Title: Danio rerio rtn1a Reticulon

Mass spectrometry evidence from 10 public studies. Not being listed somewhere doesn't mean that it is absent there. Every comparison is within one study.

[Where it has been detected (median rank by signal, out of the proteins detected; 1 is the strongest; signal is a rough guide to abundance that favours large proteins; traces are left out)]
* larval trunk [#250 of 5700 (1 study)]
* telencephalon [#110 of 700 (1 study)]
* larva [#260 of 1300 (1 study)]
* eye [#480 of 2700 (1 study)]
* tectum and habenula [#260 of 720 (1 study)]
* atrium [#840 of 5300 (1 study)]
* medulla oblongata [#300 of 580 (1 study)]
* ventricle [#960 of 5000 (1 study)]
* heart [#560 of 1200 (1 study)]
* liver [#1400 of 5200 (1 study)]
* embryo [#880 of 1500 (1 study)]
* gastrointestinal tract [#1000 of 1700 (1 study)]
* endothelial cells [#1300 of 2000 (1 study)]

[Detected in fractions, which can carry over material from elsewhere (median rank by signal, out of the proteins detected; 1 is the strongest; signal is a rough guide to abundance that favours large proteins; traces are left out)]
* retina photoreceptors, outer segments [#200 of 1000 (1 study)]